## Metal homeostasis factor ATX2 (ATX2), Saccharomyces cerevisiae

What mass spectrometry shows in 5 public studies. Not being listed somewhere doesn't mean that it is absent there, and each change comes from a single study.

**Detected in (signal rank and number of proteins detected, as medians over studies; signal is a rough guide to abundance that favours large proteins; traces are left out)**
- cultured cells: #2300 of 4000 (2 studies, 1800 to 2800)

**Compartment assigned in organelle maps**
- Golgi apparatus: yeast cells

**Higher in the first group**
- Saccharomyces cerevisiae cells grown in synthetic complete glucose medium; ups1Δ vs wild type: 2.3-fold (n=4)
- vacuoles isolated from Saccharomyces cerevisiae cells; vps1 deletion vs wild type: 4.8-fold (n=3)